**EIF3A – Eukaryotic translation initiation factor 3 subunit A in Bos taurus**

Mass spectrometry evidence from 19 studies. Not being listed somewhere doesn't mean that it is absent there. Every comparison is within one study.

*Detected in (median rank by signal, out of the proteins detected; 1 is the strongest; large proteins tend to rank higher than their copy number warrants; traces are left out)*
MDBK cells (Bos taurus with Caprine alphaherpesvirus 1)	rank 34 of 3100 (1 study)
MDBK cells	rank 36 of 3100 (1 study)
rumen epithelium	rank 100 of 3000 (1 study)
kidney	rank 330 of 5200 (1 study)
blastocyst	rank 240 of 2200 (2 studies, 150 to 340)
anterior pituitary	rank 360 of 3800 (1 study)
granulosa cells	rank 430 of 4100 (1 study)
myoblasts	rank 670 of 4800 (1 study)
submandibular gland	rank 570 of 3100 (1 study)
endometrial epithelial cells	rank 420 of 1700 (1 study)
peripheral blood lymphocytes	rank 450 of 1900 (1 study)
corpus luteum	rank 500 of 1700 (1 study)
arcuate nucleus	rank 840 of 4300 (1 study)
testis	rank 940 of 4400 (1 study)
cumulus cells	rank 760 of 2100 (1 study)
8-12 cell embryo	rank 760 of 1600 (1 study)
milk somatic cells	rank 940 of 1500 (1 study)
4-6 cell embryo	rank 980 of 1600 (1 study)
embryo	rank 1000 of 1700 (1 study)

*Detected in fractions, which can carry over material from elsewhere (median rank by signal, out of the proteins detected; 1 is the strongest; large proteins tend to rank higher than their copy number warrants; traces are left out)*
lens cortex, insoluble fraction	rank 150 of 1200 (1 study)
BL20 cells, extracellular vesicles (Bos taurus with Theileria annulata)	rank 120 of 810 (1 study)

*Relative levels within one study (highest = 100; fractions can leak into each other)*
blastocyst 100, 8-12 cell embryo 16, 4-6 cell embryo 12

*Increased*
blastocyst vs 8-12 cell stage, in pools of 4 in vivo-developed embryos from Holstein donor cows: 5.8x (n=4)

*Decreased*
estrous cycle day 8-12 vs day 5-7, in corpus luteum of German Fleckvieh dairy cows: 4.2x (n=8)
conventional differentiation medium vs undifferentiated myoblasts in myoblast medium, in primary bovine myoblast lines derived from skeletal muscle and expanded in culture: 1.5x (n=2)